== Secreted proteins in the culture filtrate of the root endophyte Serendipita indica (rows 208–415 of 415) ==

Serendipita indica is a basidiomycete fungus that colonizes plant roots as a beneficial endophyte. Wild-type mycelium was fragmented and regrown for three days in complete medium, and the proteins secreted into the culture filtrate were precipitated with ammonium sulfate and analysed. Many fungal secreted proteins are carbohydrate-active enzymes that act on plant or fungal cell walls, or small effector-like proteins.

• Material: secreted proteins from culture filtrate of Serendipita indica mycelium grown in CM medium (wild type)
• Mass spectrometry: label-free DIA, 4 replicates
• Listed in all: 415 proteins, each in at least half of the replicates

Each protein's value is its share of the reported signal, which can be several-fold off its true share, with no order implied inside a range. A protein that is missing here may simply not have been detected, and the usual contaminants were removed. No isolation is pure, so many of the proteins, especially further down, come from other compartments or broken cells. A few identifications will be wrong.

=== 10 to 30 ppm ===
gene	description
PIIN_00221	probable MET6-methionine synthase
PIIN_00268	probable alpha tubulin
PIIN_00299	hypothetical protein
PIIN_00316	related to DTD1-D-Tyr-tRNA(Tyr) deacylase activity
PIIN_00446	related to glyoxal oxidase precursor
PIIN_00485	related to beta-1,6-glucanase precursor
PIIN_00744	probable CRM1-nuclear export factor, exportin
PIIN_00784	probable nucleoside-diphosphate kinase
PIIN_00797	related to DAL1-Allantoinase
PIIN_00821	hypothetical protein
PIIN_00859	probable GLN1-glutamate--ammonia ligase
PIIN_01046	hypothetical protein
PIIN_01084	probable beta-galactosidase
PIIN_01184	hypothetical protein
PIIN_01261	probable TPI1-triose-phosphate isomerase
PIIN_01408	probable ribosomal protein L35
PIIN_01660	hypothetical protein
PIIN_01685	probable Cytosol aminopeptidase
PIIN_01838	probable 40S ribosomal protein S7
PIIN_01869	hypothetical protein
PIIN_02121	related to putative secreted protein-Streptomyces avermitilis
PIIN_02231	hypothetical protein
PIIN_02388	probable RPS18A-ribosomal protein S18.e.c4
PIIN_02442	hypothetical protein
PIIN_02927	probable ADP-ribosylation factor
PIIN_02966	probable EFT2-translation elongation factor eEF2
PIIN_02992	probable extracellular elastinolytic metalloproteinase precursor
PIIN_03036	probable ADP, ATP carrier protein (ADP/ATP translocase)
PIIN_03078	hypothetical protein
PIIN_03339	hypothetical protein
PIIN_03352	probable aminopeptidase P, cytoplasmic
PIIN_03436	probable RPS22A-ribosomal protein S15a.e.c10, cytosolic
PIIN_03655	related to deacetylase
PIIN_03735	probable cellobiose dehydrogenase
PIIN_04021	probable HTB2-histone H2B.2
PIIN_04031	related to L-sorbosone dehydrogenase
PIIN_04051	probable CDC48-Microsomal protein of CDC48/PAS1/SEC18 family of ATPases
PIIN_04107	probable 6-phosphogluconate dehydrogenase
PIIN_04255	hypothetical protein
PIIN_04273	related to glycoside hydrolase family 71 protein-Laccaria bicolor
PIIN_04321	probable pectin lyase precursor
PIIN_04527	hypothetical protein
PIIN_04637	related to endoglucanase IV
PIIN_04673	hypothetical protein
PIIN_04810	related to flavin oxidoreductase
PIIN_04876	probable TIF2-translation initiation factor eIF4A
PIIN_04914	probable GSP1-GTP-binding protein of the ras superfamily
PIIN_04966	probable ATP citrate lyase subunit 1
PIIN_05057	probable endo-1,4-beta-xylanase
PIIN_05502	related to alpha-galactosidase precursor
PIIN_05541	related to 3-oxoacyl-[acyl-carrier-protein] reductase
PIIN_05555	related to cellulase-Streptomyces pristinaespiralis
PIIN_06118	related to endoglucanase B
PIIN_06127	related to endoglucanase B
PIIN_06177	related to translation elongation factor eEF1, gamma chain
PIIN_06314	probable TFP1p-H+-ATPase V1 domain 69 KD catalytic subunit, vacuolar
PIIN_06354	hypothetical protein
PIIN_06372	related to tyrosinase precursor (monophenol monooxygenase)
PIIN_06405	hypothetical protein
PIIN_06419	probable CPR1-cyclophilin (peptidylprolyl isomerase)
PIIN_06466	probable mitochondrial porin
PIIN_07043	hypothetical protein
PIIN_07166	hypothetical protein
PIIN_07503	probable Rds1 protein
PIIN_07522	probable acetylxylan esterase
PIIN_07555	related to metalloprotease MEP1
PIIN_07730	hypothetical protein
PIIN_07896	hypothetical protein
PIIN_08245	related to beta-fructofuranosidase-Phaffia rhodozyma
PIIN_08394	related to PNS1-Protein of unknown function
PIIN_08601	probable H+-transporting ATP synthase alpha chain, mitochondrial
PIIN_08707	related to ceramidase
PIIN_08775	hypothetical protein
PIIN_08933	probable Family 9 glycosyl hydrolase
PIIN_09051	probable extracellular elastinolytic metalloproteinase precursor
PIIN_09053	related to deacetylase
PIIN_09133	hypothetical protein
PIIN_09409	hypothetical protein
PIIN_09737	related to YPT-1 GTP-binding protein ypt1
PIIN_09966	hypothetical protein
PIIN_10033	probable ENO1-enolase I (2-phosphoglycerate dehydratase)
PIIN_10657	probable endo-beta-1,4-D-xylanase

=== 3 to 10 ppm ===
gene	protein
PIIN_00041	probable glyoxylase I
PIIN_00118	hypothetical protein
PIIN_00133	probable HYP2-translation initiation factor eIF5A.1
PIIN_00338	probable TIF6-translation initiation factor 6 (eIF6)
PIIN_00343	probable multifunctional beta-oxidation protein
PIIN_00363	hypothetical protein
PIIN_00425	probable extracellular elastinolytic metalloproteinase precursor
PIIN_00477	probable serine hydroxymethyltransferase, cytosolic
PIIN_00510	related to leukotriene-A4 hydrolase
PIIN_00605	related to prenylcysteine oxidase precursor
PIIN_00621	related to endo-polygalacturonase
PIIN_00739	probable cytochrome C
PIIN_00890	probable pectate lyase 1
PIIN_00914	probable RPP0-acidic ribosomal protein L10.e
PIIN_01045	probable ribosomal protein 10, cytosolic
PIIN_01083	probable beta-galactosidase
PIIN_01244	related to KAP123-Importin beta-4 subunit
PIIN_01303	probable ADE17-5-aminoimidazole-4-carboxamide ribotide transformylase
PIIN_01348	probable trehalose synthase [clock-controlled gene-9]
PIIN_01379	hypothetical protein
PIIN_01406	probable VAS1-valyl-tRNA synthetase
PIIN_01771	probable 40S ribosomal protein S9
PIIN_01805	related to Glucose oxidase
PIIN_01854	related to small G-protein Ras1
PIIN_02219	related to HSP80 heat shock protein 80
PIIN_02335	hypothetical protein
PIIN_02535	probable SSC1-mitochondrial HSP70 member
PIIN_02643	probable ATP2-F1F0-ATPase complex, F1 beta subunit
PIIN_02661	hypothetical protein
PIIN_02930	probable glutamine-tRNA ligase
PIIN_02936	probable delta-1-pyrroline-5-carboxylate dehydrogenase
PIIN_03003	hypothetical protein
PIIN_03173	related to D-lactate dehydrogenase
PIIN_03314	related to ADAM protease ADM-B
PIIN_03418	probable SSB2-heat shock protein of HSP70 family, cytosolic
PIIN_03564	related to MEU1-multiple enhancer of UAS2
PIIN_03614	probable PGK1-phosphoglycerate kinase
PIIN_03660	related to glycosyl hydrolase, putative-Aspergillus fumigatus
PIIN_03672	hypothetical protein
PIIN_03928	related to KRE6-beta-1,6-glucan synthetase
PIIN_03980	hypothetical protein
PIIN_04229	probable transketolase
PIIN_04383	probable 40S ribosomal protein S5
PIIN_04572	hypothetical protein
PIIN_04747	probable acetylxylan esterase precursor
PIIN_05125	probable endoglucanase C
PIIN_05132	probable Calmodulin
PIIN_05421	probable VMA2-H+-ATPase V1 domain 60 KD subunit, vacuolar
PIIN_05458	related to TAL1-Transaldolase
PIIN_05487	probable tubulin beta chain
PIIN_05558	probable GTP-binding protein Rab11
PIIN_05583	probable AGX1-alanine-glyoxylate transaminase
PIIN_05969	related to beta-mannanase
PIIN_06126	related to glucose-regulated protein 78 of hsp70 family
PIIN_06174	hypothetical protein
PIIN_06310	related to glycerate-and formate-dehydrogenases
PIIN_06649	related to triacylglycerol lipase II precursor
PIIN_06937	probable protein kinase C
PIIN_06997	probable 60s ribosomal protein L7 subunit
PIIN_07048	related to endo-1,3(4)-beta-glucanase
PIIN_07115	related to putidaredoxin reductase
PIIN_07203	hypothetical protein
PIIN_07208	related to beta-mannanase
PIIN_07285	related to NCR1-transmembrane glycoprotein, involved in sphingolipid metabolism
PIIN_07320	hypothetical protein
PIIN_07331	related to cellulose-binding GDSL lipase/acylhydrolase, putative-Aspergillus fumigatus
PIIN_07395	probable mitogen-activated protein kinase MpkA
PIIN_07492	related to PRB1-Protease B, vacuolar
PIIN_07636	probable CCT2-chaperonin of the TCP1 ring complex, cytosolic
PIIN_07667	probable SUB2-mRNA export protein, member of the DEAD-box RNA helicase superfamily
PIIN_07877	probable MIS1-C1-tetrahydrofolate synthase, mitochondrial
PIIN_07982	related to glyoxal oxidase precursor
PIIN_08005	related to glutamate decarboxylase
PIIN_08083	probable RPL5-60S large subunit ribosomal protein L5.e
PIIN_08402	related to cel1 protein precursor
PIIN_08420	hypothetical protein
PIIN_08449	probable aspartate aminotransferase, mitochondrial precursor
PIIN_08679	probable OSM1-fumarate reductase
PIIN_08860	probable 40s ribosomal protein S13.e
PIIN_09050	probable extracellular elastinolytic metalloproteinase precursor
PIIN_09072	related to trehalose-6-phosphate phosphatase
PIIN_09132	hypothetical protein
PIIN_09685	related to endoglucanase I precursor
PIIN_09731	probable phosphoenolpyruvate carboxykinase
PIIN_10600	related to endoglucanase-Polyporus arcularius
PIIN_10738	probable COF1-cofilin, actin binding and severing protein

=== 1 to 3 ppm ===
symbol	protein
PIIN_00180	probable glycogen phosphorylase
PIIN_00368	related to phosphoserine aminotransferase
PIIN_02099	hypothetical protein
PIIN_03011	probable 40S RIBOSOMAL PROTEIN S24
PIIN_03285	related to Vault poly[ADP-ribose] polymerase
PIIN_04084	hypothetical protein
PIIN_04094	hypothetical protein
PIIN_04374	probable endopeptidase K
PIIN_04815	related to Hsp90 co-chaperone Cdc37
PIIN_05133	probable Calmodulin
PIIN_05142	related to auxin-resistance protein
PIIN_05465	probable heat shock protein Hsp88
PIIN_05476	related to extracellular elastinolytic metalloproteinase precursor
PIIN_05519	hypothetical protein
PIIN_05709	probable CCT8-component of chaperonin-containing T-complex
PIIN_05775	hypothetical protein
PIIN_05944	probable heat shock protein HSP104 (endopeptidase Clp ATP-binding chain HSP104)
PIIN_06117	related to endoglucanase B
PIIN_07589	hypothetical protein
PIIN_07653	hypothetical protein
PIIN_08072	probable RPL4A-ribosomal protein L4-A
PIIN_08410	probable UTP-glucose-1-phosphate uridylyltransferase
PIIN_08676	probable PGI1-Glucose-6-phosphate isomerase

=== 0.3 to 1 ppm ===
gene name	protein
PIIN_01326	probable glutamate synthase (NADPH)
PIIN_02595	probable D-xylose reductase
PIIN_02932	probable proteine disulfate isomerase
PIIN_03994	related to endo-1,4-beta-xylanase
PIIN_04813	related to NMD5-Nam7p interacting protein (Importin-8)
PIIN_05499	probable GFA1-glucosamine--fructose-6-phosphate transaminase
PIIN_05702	probable CCT6-component of chaperonin-containing T-complex (zeta subunit)
PIIN_07075	hypothetical protein
PIIN_08669	hypothetical protein
PIIN_08675	probable CPC2 protein, guanine nucleotide-binding protein beta subunit-like
PIIN_08850	related to ASD-1 rhamnogalacturonase B precursor
PIIN_09149	probable VMA5-H+-ATPase V1 domain 42 KD subunit, vacuolar
PIIN_11706	related to aspartate aminotransferase

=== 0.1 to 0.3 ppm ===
gene name	protein
PIIN_04483	probable ubiquitin-protein ligase
PIIN_09759	hypothetical protein

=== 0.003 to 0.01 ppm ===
gene	protein name
PIIN_07895	related to beta-mannanase

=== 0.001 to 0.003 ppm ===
gene	name
PIIN_03123	probable RPT3-26S proteasome regulatory subunit